# Os02g0595800 (Eukaryotic translation initiation factor) in Oryza sativa [A0A0P0VL58]

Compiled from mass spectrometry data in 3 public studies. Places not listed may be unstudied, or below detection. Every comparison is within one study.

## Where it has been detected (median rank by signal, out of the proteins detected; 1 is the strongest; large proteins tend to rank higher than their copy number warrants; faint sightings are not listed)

• seed | rank 2700 of 6000 (1 study)
• leaf | rank 3100 of 7500 (3 studies, 1900 to 5300)

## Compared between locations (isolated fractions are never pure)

• seed vs leaf [Oryza sativa]: 2.5× higher (n=3)